PC 14:0_15:0

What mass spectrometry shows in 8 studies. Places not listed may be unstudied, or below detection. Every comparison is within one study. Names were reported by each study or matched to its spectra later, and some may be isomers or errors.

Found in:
- Angus cells (Canis lupus familiaris): 1 study
- Bliley cells (Canis lupus familiaris): 1 study
- C2 cells (Canis lupus familiaris): 1 study
- DH82 cells (Canis lupus familiaris): 1 study
- Jones cells (Canis lupus familiaris): 1 study
- OS24 cells (Canis lupus familiaris): 1 study
- OSA8 cells (Canis lupus familiaris): 1 study
- STSA-1 cells (Canis lupus familiaris): 1 study
- HEK293 cells (Homo sapiens): 1 study
- subcutaneous adipose tissue (Homo sapiens): 1 study
- visceral adipose tissue (Homo sapiens): 1 study
- retina (Mus musculus): 1 study
- liver (Mus musculus): 1 study
- CD8+ T cells (Mus musculus): 1 study

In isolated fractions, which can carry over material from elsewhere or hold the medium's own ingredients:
- SK-MEL-28 cells, extracellular vesicles (Homo sapiens): 1 study
- skeletal muscle, mitochondria (Mus musculus): 1 study